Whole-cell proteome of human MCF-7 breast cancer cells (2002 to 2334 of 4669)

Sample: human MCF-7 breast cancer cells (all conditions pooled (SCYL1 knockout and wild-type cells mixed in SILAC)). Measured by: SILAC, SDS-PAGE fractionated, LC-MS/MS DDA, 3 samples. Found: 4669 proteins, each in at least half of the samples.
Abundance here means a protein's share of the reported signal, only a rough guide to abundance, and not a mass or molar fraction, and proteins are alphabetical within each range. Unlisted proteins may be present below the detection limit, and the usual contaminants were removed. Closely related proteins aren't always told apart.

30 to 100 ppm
  ABCB6 – ATP-binding cassette sub-family B member 6
  ABCC5 – ATP-binding cassette sub-family C member 5
  ABCD3 – ATP-binding cassette sub-family D member 3
  ABHD16A – Phosphatidylserine lipase ABHD16A
  ACAA2 – 3-ketoacyl-CoA thiolase, mitochondrial
  ACADM – Medium-chain specific acyl-CoA dehydrogenase, mitochondrial
  ACOX1 – Peroxisomal acyl-coenzyme A oxidase 1
  ACTL6A – Actin-like protein 6A
  ADNP – Activity-dependent neuroprotector homeobox protein
  ADRM1 – Proteasomal ubiquitin receptor ADRM1
  ADSS2 – Adenylosuccinate synthetase isozyme 2
  AIP – AH receptor-interacting protein
  ALDH5A1 – Succinate-semialdehyde dehydrogenase, mitochondrial
  AMPD2 – AMP deaminase 2
  ANKFY1 – Rabankyrin-5
  ANXA3 – Annexin A3
  AQR – RNA helicase aquarius
  ARFGAP1 – ADP-ribosylation factor GTPase-activating protein 1
  ARFIP1 – Arfaptin-1
  ARL6IP1 – ADP-ribosylation factor-like protein 6-interacting protein 1
  ATP5IF1 – ATPase inhibitor, mitochondrial
  ATP6AP1 – V-type proton ATPase subunit S1
  ATP6V0A2 – V-type proton ATPase 116 kDa subunit a 2
  ATP6V0D1 – V-type proton ATPase subunit d 1
  ATP6V1B2 – V-type proton ATPase subunit B, brain isoform
  ATXN10 – Ataxin-10
  BAX – Apoptosis regulator BAX
  BCAM – Basal cell adhesion molecule
  BLM – RecQ-like DNA helicase BLM
  BNIP1 – Vesicle transport protein SEC20
  BOLA1 – BolA-like protein 1
  BOP1 – Ribosome biogenesis protein BOP1
  BPNT1 – 3'(2'),5'-bisphosphate nucleotidase 1
  BRIX1 – Ribosome biogenesis protein BRX1 homolog
  C1orf122 – Uncharacterized protein C1orf122
  CA5B – Carbonic anhydrase 5B, mitochondrial
  CAPZA2 – F-actin-capping protein subunit alpha-2
  CARM1 – Histone-arginine methyltransferase CARM1
  CAST – Calpastatin
  CCDC124 – Coiled-coil domain-containing protein 124
  CCNB1 – G2/mitotic-specific cyclin-B1
  CDC42SE1 – CDC42 small effector protein 1
  CDC73 – Parafibromin
  CDK4 – Cyclin-dependent kinase 4
  CHCHD5 – Coiled-coil-helix-coiled-coil-helix domain-containing protein 5
  CHMP1A – Charged multivesicular body protein 1a
  CHORDC1 – Cysteine and histidine-rich domain-containing protein 1
  CIAO2B – Cytosolic iron-sulfur assembly component 2B
  CIAPIN1 – Anamorsin
  CLPP – ATP-dependent Clp protease proteolytic subunit, mitochondrial
  COMMD3 – COMM domain-containing protein 3
  COMMD9 – COMM domain-containing protein 9
  COX7C – Cytochrome c oxidase subunit 7C, mitochondrial
  CPNE1 – Copine-1
  CPS1 – Carbamoyl-phosphate synthase [ammonia], mitochondrial
  CPSF2 – Cleavage and polyadenylation specificity factor subunit 2
  CRTAP – Cartilage-associated protein
  CRYZ – Quinone oxidoreductase
  CSK – Tyrosine-protein kinase CSK
  CSTF2T – Cleavage stimulation factor subunit 2 tau variant
  CTCF – Transcriptional repressor CTCF
  CTNNA2 – Catenin alpha-2
  CUL2 – Cullin-2
  DCTN3 – Dynactin subunit 3
  DDX56 – Probable ATP-dependent RNA helicase DDX56
  DHRS7B – Dehydrogenase/reductase SDR family member 7B
  DIMT1 – Dimethyladenosine transferase
  DKC1 – H/ACA ribonucleoprotein complex subunit DKC1
  DNAJC7 – DnaJ homolog subfamily C member 7
  DNLZ – DNL-type zinc finger protein
  DSG2 – Desmoglein-2
  DTD1 – D-aminoacyl-tRNA deacylase 1
  DUSP3 – Dual specificity protein phosphatase 3
  DYNC1I2 – Cytoplasmic dynein 1 intermediate chain 2
  EIF2AK2 – Interferon-induced, double-stranded RNA-activated protein kinase
  EIF2B2 – Translation initiation factor eIF2B subunit beta
  EIF2B4 – Translation initiation factor eIF2B subunit delta
  ELOVL5 – Very long chain fatty acid elongase 5
  ENAH – Protein enabled homolog
  ENOPH1 – Enolase-phosphatase E1
  EPHX1 – Epoxide hydrolase 1
  EPS8 – Epidermal growth factor receptor kinase substrate 8
  ERAP1 – Endoplasmic reticulum aminopeptidase 1
  EVPL – Envoplakin
  EXOSC2 – Exosome complex component RRP4
  EXOSC5 – Exosome complex component RRP46
  F11R – Junctional adhesion molecule A
  FAM3C – Protein FAM3C
  FKBP8 – Peptidyl-prolyl cis-trans isomerase FKBP8
  FLYWCH2 – FLYWCH family member 2
  FRK – Tyrosine-protein kinase FRK
  FUNDC2 – FUN14 domain-containing protein 2
  GADD45GIP1 – Large ribosomal subunit protein mL64
  GALNT7 – N-acetylgalactosaminyltransferase 7
  GCLM – Glutamate--cysteine ligase regulatory subunit
  GCSH – Glycine cleavage system H protein, mitochondrial
  GLTP – Glycolipid transfer protein
  GNAQ – Guanine nucleotide-binding protein G(q) subunit alpha
  GNL3 – Guanine nucleotide-binding protein-like 3
  GOLGA5 – Golgin subfamily A member 5
  GOSR1 – Golgi SNAP receptor complex member 1
  GPHN – Gephyrin
  GPX4 – Phospholipid hydroperoxide glutathione peroxidase GPX4
  GREB1 – Protein GREB1
  GRWD1 – Glutamate-rich WD repeat-containing protein 1
  GSTZ1 – Maleylacetoacetate isomerase
  GTF2F2 – General transcription factor IIF subunit 2
  GTF3C5 – General transcription factor 3C polypeptide 5
  HAGH – Hydroxyacylglutathione hydrolase, mitochondrial
  HAX1 – HCLS1-associated protein X-1
  HDDC2 – 5'-deoxynucleotidase HDDC2
  HEATR5B – HEAT repeat-containing protein 5B
  HERC2 – E3 ubiquitin-protein ligase HERC2
  HEXA – Beta-hexosaminidase subunit alpha
  HIGD1A – HIG1 domain family member 1A, mitochondrial
  HMBS – Porphobilinogen deaminase
  HNRNPC – Heterogeneous nuclear ribonucleoproteins C1/C2
  HNRNPUL2 – Heterogeneous nuclear ribonucleoprotein U-like protein 2
  HSCB – Iron-sulfur cluster co-chaperone protein HscB
  HSDL2 – Hydroxysteroid dehydrogenase-like protein 2
  IGFBP5 – Insulin-like growth factor-binding protein 5
  ILK – Scaffold protein ILK
  INIP – SOSS complex subunit C
  INTS5 – Integrator complex subunit 5
  ISCU – Iron-sulfur cluster assembly enzyme ISCU
  ISG15 – Ubiquitin-like protein ISG15
  ITGA5 – Integrin alpha-5
  JPT1 – Jupiter microtubule associated homolog 1
  KDM3B – Lysine-specific demethylase 3B
  KIF4A – Chromosome-associated kinesin KIF4A
  KIFBP – KIF-binding protein
  KNTC1 – Kinetochore-associated protein 1
  L1RE1 – LINE-1 retrotransposable element ORF1 protein
  L2HGDH – L-2-hydroxyglutarate dehydrogenase, mitochondrial
  LAD1 – Ladinin-1
  LAMA5 – Laminin subunit alpha-5
  LAMC1 – Laminin subunit gamma-1
  LEMD2 – LEM domain-containing protein 2
  LGALS3BP – Galectin-3-binding protein
  LLPH – Protein LLP homolog
  LMF2 – Lipase maturation factor 2
  LSG1 – Large subunit GTPase 1 homolog
  LSM14B – Protein LSM14 homolog B
  LUC7L – Putative RNA-binding protein Luc7-like 1
  LYRM7 – Complex III assembly factor LYRM7
  MACROD1 – ADP-ribose glycohydrolase MACROD1
  MAIP1 – m-AAA protease-interacting protein 1, mitochondrial
  MAPK14 – Mitogen-activated protein kinase 14
  MED12 – Mediator of RNA polymerase II transcription subunit 12
  METTL26 – Methyltransferase-like 26
  MKI67 – Proliferation marker protein Ki-67
  MMAB – Corrinoid adenosyltransferase MMAB
  MMGT1 – ER membrane protein complex subunit 5
  MPP7 – MAGUK p55 subfamily member 7
  MRE11 – Double-strand break repair protein MRE11
  MRI1 – Methylthioribose-1-phosphate isomerase
  MRPL10 – Large ribosomal subunit protein uL10m
  MRPL18 – Large ribosomal subunit protein uL18m
  MRPL3 – Large ribosomal subunit protein uL3m
  MRPL30 – Large ribosomal subunit protein uL30m
  MRPL32 – Large ribosomal subunit protein bL32m
  MRPL34 – Large ribosomal subunit protein bL34m
  MRPL39 – Large ribosomal subunit protein mL39
  MRPL44 – Large ribosomal subunit protein mL44
  MRPL51 – Large ribosomal subunit protein mL51
  MRPL55 – Large ribosomal subunit protein mL55
  MRPL58 – Large ribosomal subunit protein mL62
  MRPS12 – Small ribosomal subunit protein uS12m
  MRPS15 – Small ribosomal subunit protein uS15m
  MRPS24 – Small ribosomal subunit protein uS3m
  MRPS5 – Small ribosomal subunit protein uS5m
  MT-ND4 – NADH-ubiquinone oxidoreductase chain 4
  MTCH1 – Mitochondrial carrier homolog 1
  MTX1 – Metaxin-1
  MVD – Diphosphomevalonate decarboxylase
  MYO5A – Unconventional myosin-Va
  NAA20 – N-alpha-acetyltransferase 20
  NADK2 – NAD kinase 2, mitochondrial
  NAGK – N-acetyl-D-glucosamine kinase
  NBAS – NBAS subunit of NRZ tethering complex
  NBEAL2 – Neurobeachin-like protein 2
  NCAPH – Condensin complex subunit 2
  NDUFA1 – NADH dehydrogenase [ubiquinone] 1 alpha subcomplex subunit 1
  NDUFB7 – NADH dehydrogenase [ubiquinone] 1 beta subcomplex subunit 7
  NDUFB8 – NADH dehydrogenase [ubiquinone] 1 beta subcomplex subunit 8, mitochondrial
  NDUFC1 – NADH dehydrogenase [ubiquinone] 1 subunit C1, mitochondrial
  NDUFS4 – NADH dehydrogenase [ubiquinone] iron-sulfur protein 4, mitochondrial
  NELFCD – Negative elongation factor C/D
  NEMF – Ribosome quality control complex subunit NEMF
  NENF – Neudesin
  NIF3L1 – NIF3-like protein 1
  NOC4L – Nucleolar complex protein 4 homolog
  NR2C2AP – Nuclear receptor 2C2-associated protein
  NRBP1 – Nuclear receptor-binding protein
  NRCAM – Neuronal cell adhesion molecule
  NSFL1C – NSFL1 cofactor p47
  NSUN5 – 28S rRNA (cytosine-C(5))-methyltransferase
  NUDT16 – U8 snoRNA-decapping enzyme
  NUP50 – Nuclear pore complex protein Nup50
  NUP85 – Nuclear pore complex protein Nup85
  OXA1L – Mitochondrial inner membrane protein OXA1L
  OXSR1 – Serine/threonine-protein kinase OSR1
  PAPOLA – Poly(A) polymerase alpha
  PCBD2 – Pterin-4-alpha-carbinolamine dehydratase 2
  PCYT1A – Choline-phosphate cytidylyltransferase A
  PDF – Peptide deformylase, mitochondrial
  PDHX – Pyruvate dehydrogenase protein X component, mitochondrial
  PDLIM7 – PDZ and LIM domain protein 7
  PDRG1 – p53 and DNA damage-regulated protein 1
  PDS5B – Sister chromatid cohesion protein PDS5 homolog B
  PEX3 – Peroxisomal biogenesis factor 3
  PGM3 – Phosphoacetylglucosamine mutase
  PICALM – Phosphatidylinositol-binding clathrin assembly protein
  PLBD2 – Putative phospholipase B-like 2
  PLCB3 – 1-phosphatidylinositol 4,5-bisphosphate phosphodiesterase beta-3
  PLEKHF2 – Pleckstrin homology domain-containing family F member 2
  POLA1 – DNA polymerase alpha catalytic subunit
  POLR1A – DNA-directed RNA polymerase I subunit RPA1
  POLR3A – DNA-directed RNA polymerase III subunit RPC1
  POLRMT – DNA-directed RNA polymerase, mitochondrial
  PPFIA1 – Liprin-alpha-1
  PPIH – Peptidyl-prolyl cis-trans isomerase H
  PPIL3 – Peptidyl-prolyl cis-trans isomerase-like 3
  PPL – Periplakin
  PPP1R10 – Serine/threonine-protein phosphatase 1 regulatory subunit 10
  PPT1 – Palmitoyl-protein thioesterase 1
  PREP – Prolyl endopeptidase
  PRKAA1 – 5'-AMP-activated protein kinase catalytic subunit alpha-1
  PRKRA – Interferon-inducible double-stranded RNA-dependent protein kinase activator A
  PRMT3 – Protein arginine N-methyltransferase 3
  PRORP – Mitochondrial ribonuclease P catalytic subunit
  PRPF31 – U4/U6 small nuclear ribonucleoprotein Prp31
  PRPF38B – Pre-mRNA-splicing factor 38B
  PSPH – Phosphoserine phosphatase
  PTDSS1 – Phosphatidylserine synthase 1
  QSOX2 – Sulfhydryl oxidase 2
  RAB13 – Ras-related protein Rab-13
  RAB35 – Ras-related protein Rab-35
  RAB43 – Ras-related protein Rab-43
  RAB5B – Ras-related protein Rab-5B
  RANBP3 – Ran-binding protein 3
  RAP1GDS1 – Rap1 GTPase-GDP dissociation stimulator 1
  RBBP6 – E3 ubiquitin-protein ligase RBBP6
  RBM28 – RNA-binding protein 28
  RBPMS – RNA-binding protein with multiple splicing
  RBX1 – E3 ubiquitin-protein ligase RBX1
  RFC3 – Replication factor C subunit 3
  RFC4 – Replication factor C subunit 4
  RIF1 – Telomere-associated protein RIF1
  RNF114 – E3 ubiquitin-protein ligase RNF114
  RNF20 – E3 ubiquitin-protein ligase BRE1A
  RPAP3 – RNA polymerase II-associated protein 3
  RPL26L1 – Ribosomal protein uL24-like
  RPP30 – Ribonuclease P protein subunit p30
  RPS6KA1 – Ribosomal protein S6 kinase alpha-1
  SBNO1 – Protein strawberry notch homolog 1
  SCAMP2 – Secretory carrier-associated membrane protein 2
  SCD – Stearoyl-CoA desaturase
  SEC11C – Signal peptidase complex catalytic subunit SEC11C
  SELENOI – Ethanolaminephosphotransferase 1
  SEPHS1 – Selenide, water dikinase 1
  SETX – Probable helicase senataxin
  SFXN2 – Sideroflexin-2
  SGTA – Small glutamine-rich tetratricopeptide repeat-containing protein alpha
  SHMT1 – Serine hydroxymethyltransferase, cytosolic
  SKIC3 – Superkiller complex protein 3
  SKIC8 – Superkiller complex protein 8
  SLC16A1 – Monocarboxylate transporter 1
  SLC44A1 – Choline transporter-like protein 1
  SLC44A2 – Choline transporter-like protein 2
  SLC4A1AP – Kanadaptin
  SMG8 – Nonsense-mediated mRNA decay factor SMG8
  SNAPIN – SNARE-associated protein Snapin
  SNRPC – U1 small nuclear ribonucleoprotein C
  SNTB2 – Beta-2-syntrophin
  SNX12 – Sorting nexin-12
  SNX5 – Sorting nexin-5
  SOAT1 – Sterol O-acyltransferase 1
  SQLE – Squalene monooxygenase
  SRPK1 – SRSF protein kinase 1
  SRSF5 – Serine/arginine-rich splicing factor 5
  STX16 – Syntaxin-16
  STX4 – Syntaxin-4
  STXBP2 – Syntaxin-binding protein 2
  SUMF2 – Inactive C-alpha-formylglycine-generating enzyme 2
  SYNE1 – Nesprin-1
  TAOK1 – Serine/threonine-protein kinase TAO1
  TAPBP – Tapasin
  TCAF1 – TRPM8 channel-associated factor 1
  THRAP3 – Thyroid hormone receptor-associated protein 3
  TIMM8B – Mitochondrial import inner membrane translocase subunit Tim8 B
  TIMP1 – Metalloproteinase inhibitor 1
  TJP2 – Tight junction protein 2
  TMBIM6 – Bax inhibitor 1
  TMED1 – Transmembrane emp24 domain-containing protein 1
  TMEM11 – Transmembrane protein 11, mitochondrial
  TMEM263 – Transmembrane protein 263
  TMTC3 – Protein O-mannosyl-transferase TMTC3
  TOMM20 – Mitochondrial import receptor subunit TOM20 homolog
  TOMM34 – Mitochondrial import receptor subunit TOM34
  TOMM6 – Mitochondrial import receptor subunit TOM6 homolog
  TRAM1 – Translocating chain-associated membrane protein 1
  TRIP12 – E3 ubiquitin-protein ligase TRIP12
  TRIP13 – Pachytene checkpoint protein 2 homolog
  TTC9C – Tetratricopeptide repeat protein 9C
  TTF2 – Transcription termination factor 2
  TUBG2/TUBG1 – Tubulin gamma-2 chain
  TXN2 – Thioredoxin, mitochondrial
  UBE2Z – Ubiquitin-conjugating enzyme E2 Z
  UBQLN4 – Ubiquilin-4
  UPF2 – Regulator of nonsense transcripts 2
  URM1 – Ubiquitin-related modifier 1
  VAMP3 – Vesicle-associated membrane protein 3
  VAV2 – Guanine nucleotide exchange factor VAV2
  VKORC1L1 – Vitamin K epoxide reductase complex subunit 1-like protein 1
  VMA12 – Vacuolar ATPase assembly protein VMA12
  VMP1 – Vacuole membrane protein 1
  VPS33A – Vacuolar protein sorting-associated protein 33A
  WASHC2A/WASHC2C – WASH complex subunit 2A
  WDHD1 – WD repeat and HMG-box DNA-binding protein 1
  XPNPEP1 – Xaa-Pro aminopeptidase 1
  YARS2 – Tyrosine--tRNA ligase, mitochondrial
  YES1 – Tyrosine-protein kinase Yes
  YIPF3 – Protein YIPF3
  YTHDF2 – YTH domain-containing family protein 2
  ZC3H4 – Zinc finger CCCH domain-containing protein 4
  ZMPSTE24 – CAAX prenyl protease 1 homolog
  ZNRD2 – Protein ZNRD2

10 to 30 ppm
  HMGCS1 – Hydroxymethylglutaryl-CoA synthase, cytoplasmic
  PIK3R4 – Phosphoinositide 3-kinase regulatory subunit 4
  PPP4C – Serine/threonine-protein phosphatase 4 catalytic subunit
  RDH13 – Retinol dehydrogenase 13
  TIMM8A – Mitochondrial import inner membrane translocase subunit Tim8 A